# Inner centromere protein A (incenp-a), Xenopus laevis

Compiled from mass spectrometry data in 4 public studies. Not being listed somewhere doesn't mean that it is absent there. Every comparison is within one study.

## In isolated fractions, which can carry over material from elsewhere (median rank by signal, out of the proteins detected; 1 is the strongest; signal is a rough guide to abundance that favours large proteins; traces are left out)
egg extract, chromatin — #190 of 1100 (3 studies, 40 to 260)

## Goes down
sperm chromatin re-isolated from Xenopus laevis egg extract | UV-C irradiated DNA vs untreated DNA | 3.2x (n=4)

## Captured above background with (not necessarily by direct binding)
antibody pull-downs from Xenopus laevis egg extract | SCAI-N antibody pull-down vs control IgG | 2.9x (n=4)

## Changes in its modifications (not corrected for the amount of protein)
S830 phosphorylation (O13024): progesterone-matured Xenopus laevis oocytes injected with HA-TRIM21 mRNA | Gwl depletion vs control antibody, 4 h after germinal vesicle breakdown | quantified only in control GVBD+4h (n=5)